## Stress-related metabolites in wild-type mouse plasma (Mus musculus), negative-mode LC-MS panel

EDTA plasma was taken by cardiac puncture from unstressed adult male wild-type mice, which served as controls in a study of the mdx model of Duchenne muscular dystrophy. A targeted panel was measured by reversed-phase LC-MS in negative ion mode. It covers fatty acids and their oxidised products, branched-chain amino acid breakdown products, the muscle dipeptide anserine and corticosterone.

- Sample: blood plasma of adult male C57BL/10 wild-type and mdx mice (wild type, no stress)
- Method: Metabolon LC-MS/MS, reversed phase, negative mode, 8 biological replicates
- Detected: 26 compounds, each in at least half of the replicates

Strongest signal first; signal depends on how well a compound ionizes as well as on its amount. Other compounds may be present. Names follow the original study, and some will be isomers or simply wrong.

- Linoleic acid
- Arachidonic acid
- DHA
- 13-HODE or 9-HODE
- FA 22:5
- 14-HDoHE or 17-HDoHE
- EPA
- Pyruvic acid
- Histidine
- Corticosterone
- 2-Hydroxyisovaleric acid
- 4-Pyridoxic acid
- Anserine
- 4-Methyl-2-oxopentanoic acid
- 3-Methyl-2-oxopentanoic acid
- Oleoyl ethanolamide
- 12,13-DiHOME
- Linoleoyl ethanolamide
- N-Oleoyltaurine
- Inosine
- 9,10-DiHOME
- 2-Hydroxy-3-methylvaleric acid
- 2-Hydroxyisocaproic acid
- 3-Methylhistidine
- cAMP
- Riboflavin

Linoleate, arachidonate and DHA, the major polyunsaturated fatty acids of mouse plasma, lead the list.